Saccharomyces cerevisiae MSP1 Outer mitochondrial transmembrane helix translocase

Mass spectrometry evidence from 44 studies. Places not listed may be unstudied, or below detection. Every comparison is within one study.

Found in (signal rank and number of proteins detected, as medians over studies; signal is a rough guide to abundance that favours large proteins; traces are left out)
• cultured cells | rank 1600 of 3800 (33 studies, middle half 1300 to 2100)

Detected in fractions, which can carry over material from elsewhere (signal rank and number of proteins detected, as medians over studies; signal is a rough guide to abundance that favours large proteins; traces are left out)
• cultured cells, mitochondria | rank 610 of 2700 (4 studies, 290 to 710)

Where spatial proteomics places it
• mitochondrion | yeast cells

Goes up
• wild-type Saccharomyces cerevisiae cells grown in SCD medium | tunicamycin (4 h) vs untreated | 3× (n=4)
• wild-type Saccharomyces cerevisiae cells grown in SCD medium | rpn4 deletion vs wild type, both untreated | 2.3× (n=4)
• wild-type Saccharomyces cerevisiae cells grown in SCD medium | tunicamycin (4 h) vs untreated, in rpn4 deletion cells | 2× (n=4)
• chromatin fraction of alpha-factor G1-arrested Saccharomyces cerevisiae cells | Zeocin vs untreated, in wild-type cells | 1.4× (n=3)
• Saccharomyces cerevisiae cells | Hsf1 depletion with Msn2/Msn4 deletion vs wild type, at 37 °C for 60 min | 1.9× (n=3)
• whole-cell homogenate of Saccharomyces cerevisiae (strain SSY122) cells grown in SCD medium | 8 mM DTT (2 h) vs untreated | 2.6× (n=3)
• whole-cell homogenate of Saccharomyces cerevisiae (strain SSY122) cells grown in SCD medium | 2 ug/ml tunicamycin (3 h) vs untreated | 2.8× (n=3)
• Saccharomyces cerevisiae cells | ethanol vs glucose as carbon source, wild type | 3.5× (n=4)
• whole cells of Saccharomyces cerevisiae strain BY4741 | oleate vs glucose as carbon source | 1.9× (n=4)
• haploid Saccharomyces cerevisiae cells grown in SCD medium | prior heat shock vs no heat shock, 1 h glucose starvation with antimycin A | 1.6× (n=4)

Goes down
• Saccharomyces cerevisiae chemostat cultures at dilution rate 0.2 per hour | nitrogen limitation (C/N 50) vs carbon limitation | 1.5× (n=2)
• Saccharomyces cerevisiae chemostat cultures at dilution rate 0.2 per hour | nitrogen limitation (C/N 115) vs carbon limitation | 1.8× (n=2)
• Saccharomyces cerevisiae cells | 2 h recovery vs YPE growth, wild type | 1.7× (n=3)
• diploid SK1 budding yeast cells | 5 h vs 0 h in sporulation medium | 1.5× (n=3)
• diploid SK1 budding yeast cells | 10 h vs 0 h in sporulation medium | 2× (n=3)
• Saccharomyces cerevisiae BY4741 yeast cells | spe1 deletion vs wild type, both under 6 h nitrogen starvation | 1.6× (n=4)
• Saccharomyces cerevisiae W303-derived yeast cells | pho81 deletion vs wild type, both under phosphate starvation | 1.6× (n=3)
• clarified lysate of Saccharomyces cerevisiae BY4742 cells from log-phase culture | desiccated and rehydrated soluble fraction vs total lysate | 3× (n=3)

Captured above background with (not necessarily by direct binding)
• anti-GFP pull-downs from Saccharomyces cerevisiae rho0 cells lacking mitochondrial DNA grown in galactose medium | Hsp78-GFP pull-down vs control pull-down, both in rho0 cells | quantified only in rho0 Hsp78-GFP (n=4)
• streptavidin pull-downs of biotinylated proteins from isolated mitochondria of Saccharomyces cerevisiae | intermembrane space APEX vs no APEX, wild type | 5.2× (n=4)